Title: Chitin synthase 2 (CHS2), Saccharomyces cerevisiae

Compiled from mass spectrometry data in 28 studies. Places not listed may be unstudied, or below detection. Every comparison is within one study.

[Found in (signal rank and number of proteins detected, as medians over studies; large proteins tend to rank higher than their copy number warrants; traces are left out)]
• cultured cells — rank 2000 of 3900 (12 studies, middle half 1300 to 2400)

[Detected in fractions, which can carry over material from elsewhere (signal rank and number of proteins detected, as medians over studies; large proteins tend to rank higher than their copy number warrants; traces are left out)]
• cultured cells, ER membranes, Elo3 immunoisolation — rank 230 of 2100 (1 study)
• cultured cells, ER membranes, Rtn1 immunoisolation — rank 260 of 2300 (1 study)
• cultured cells, carbonate-washed membranes — rank 810 of 2900 (1 study)

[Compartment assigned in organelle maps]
• plasma membrane — yeast cells

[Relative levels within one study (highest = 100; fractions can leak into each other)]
• fractions of cultured cells: ER membranes, Rtn1 immunoisolation 100, carbonate-washed membranes 42, crude membranes 19, whole 9

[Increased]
• rpn4 deletion vs wild type, both untreated, in wild-type Saccharomyces cerevisiae cells grown in SCD medium: 1.8× (n=4)
• ups1Δ vs wild type, in Saccharomyces cerevisiae cells grown in synthetic complete glucose medium: 3.1× (n=4)
• Zeocin vs untreated, in wild-type cells, in chromatin fraction of alpha-factor G1-arrested Saccharomyces cerevisiae cells: 1.5× (n=3)
• Zeocin vs untreated, in nhp6a nhp6b double deletion cells, in whole-cell extract of alpha-factor G1-arrested Saccharomyces cerevisiae cells: 1.6× (n=3)
• Hsf1 depletion with Msn2/Msn4 deletion vs wild type, at 37 °C for 60 min, in Saccharomyces cerevisiae cells: 2.3× (n=3)
• 2 h recovery vs YPE growth, wild type, in Saccharomyces cerevisiae cells: 2.4× (n=3)
• ubc4 deletion vs wild type, in exponentially growing Saccharomyces cerevisiae W303 cells in YEPD medium at 25 °C: 1.4× (n=3)
• vps1 deletion vs wild type, in vacuoles isolated from Saccharomyces cerevisiae cells: 2.3× (n=3)

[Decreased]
• tunicamycin (4 h) vs untreated, in wild-type Saccharomyces cerevisiae cells grown in SCD medium: 3.1× (n=4)
• tunicamycin (4 h) vs untreated, in rpn4 deletion cells, in wild-type Saccharomyces cerevisiae cells grown in SCD medium: 1.9× (n=4)
• 37 °C for 60 min vs 25 °C, wild type, in Saccharomyces cerevisiae cells: 3.2× (n=3)
• 2 h glycerol at 37°C vs glucose, wild type, in Saccharomyces cerevisiae BY4741 cells: 1.6× (n=4)
• desiccated and rehydrated soluble fraction vs total lysate, in clarified lysate of Saccharomyces cerevisiae BY4742 cells from log-phase culture: 2× (n=3)
• glucose starvation in SC medium for 20 h vs exponential growth in glucose medium, in haploid Saccharomyces cerevisiae cells grown in SCD medium: 1.7× (n=4)

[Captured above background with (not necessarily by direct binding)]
• Pwp2-GFP pull-down vs GFP alone, both with empty vector, in GFP-Trap pull-downs from baker's yeast cells: 2.7× (n=4)
• Pwp2-GFP pull-down vs GFP alone, both with b2-DHFR clogger induced, in GFP-Trap pull-downs from baker's yeast cells: 2.1× (n=4)
• Utp18-GFP pull-down vs GFP alone, both with empty vector, in GFP-Trap pull-downs from baker's yeast cells: 2.1× (n=4)
• Phb2-FLAG pull-down vs untagged wild-type control, LDS elution, in anti-FLAG pull-downs from lysed mitochondria of Saccharomyces cerevisiae: 3.1× (n=3)

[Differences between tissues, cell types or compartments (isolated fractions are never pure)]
• Elo3-isolated ER membranes vs whole cell lysate, in Saccharomyces cerevisiae cells expressing Elo3 bait grown in SCD complete medium: 16× higher (n=3)
• Rtn1-isolated ER membranes vs whole cell lysate, in Saccharomyces cerevisiae cells expressing Rtn1 bait grown in SCD complete medium: 14× higher (n=3)

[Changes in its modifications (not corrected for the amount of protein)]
• S100 phosphorylation (P14180): nocodazole mitotic arrest (90 min) vs early S-phase (30 min) after release from G1, in W303 Saccharomyces cerevisiae cells synchronized in G1 with alpha factor and released: 1.4× higher (n=3)
• S100 phosphorylation (P14180): 8 days of starvation vs exponential growth, both untreated, in Saccharomyces cerevisiae cells grown in SD medium: 25× lower (n=3)
• S100 phosphorylation (P14180): nitrogen starvation vs exponential growth, wild type, in Saccharomyces cerevisiae wild-type cells grown in synthetic dextrose complete medium: 2× lower (n=6)
• S11 phosphorylation (P14180): nitrogen starvation vs exponential growth, wild type, in Saccharomyces cerevisiae wild-type cells grown in synthetic dextrose complete medium: 1.8× lower (n=6)
• S133 phosphorylation (P14180): starvation vs exponential growth, in Saccharomyces cerevisiae BY4741 cells: quantified only in Exponential (n=2)
• S14 phosphorylation (P14180): nitrogen starvation vs exponential growth, wild type, in Saccharomyces cerevisiae wild-type cells grown in synthetic dextrose complete medium: 1.6× lower (n=6)
• S150 phosphorylation (P14180): nitrogen starvation vs exponential growth, wild type, in Saccharomyces cerevisiae wild-type cells grown in synthetic dextrose complete medium: 1.9× lower (n=6)
• S161 phosphorylation (P14180): nitrogen starvation vs exponential growth, wild type, in Saccharomyces cerevisiae wild-type cells grown in synthetic dextrose complete medium: 2× lower (n=6)
• S166 phosphorylation (P14180): nitrogen starvation vs exponential growth, wild type, in Saccharomyces cerevisiae wild-type cells grown in synthetic dextrose complete medium: 2.3× lower (n=6)
• S217 phosphorylation (P14180): nocodazole mitotic arrest (90 min) vs early S-phase (30 min) after release from G1, in W303 Saccharomyces cerevisiae cells synchronized in G1 with alpha factor and released: 1.4× higher (n=3)
• S69 phosphorylation (P14180): nitrogen starvation vs exponential growth, wild type, in Saccharomyces cerevisiae wild-type cells grown in synthetic dextrose complete medium: 1.9× lower (n=6)
• S69 phosphorylation (P14180): starvation vs exponential growth, in Saccharomyces cerevisiae BY4741 cells: quantified only in Exponential (n=2)
• S82 phosphorylation (P14180): nitrogen starvation vs exponential growth, wild type, in Saccharomyces cerevisiae wild-type cells grown in synthetic dextrose complete medium: 1.6× lower (n=6)
• S82 phosphorylation (P14180): starvation vs exponential growth, in Saccharomyces cerevisiae BY4741 cells: quantified only in Exponential (n=2)
• S86 phosphorylation (P14180): nitrogen starvation vs exponential growth, wild type, in Saccharomyces cerevisiae wild-type cells grown in synthetic dextrose complete medium: 2.3× lower (n=6)
• S86 phosphorylation (P14180): starvation vs exponential growth, in Saccharomyces cerevisiae BY4741 cells: quantified only in Exponential (n=2)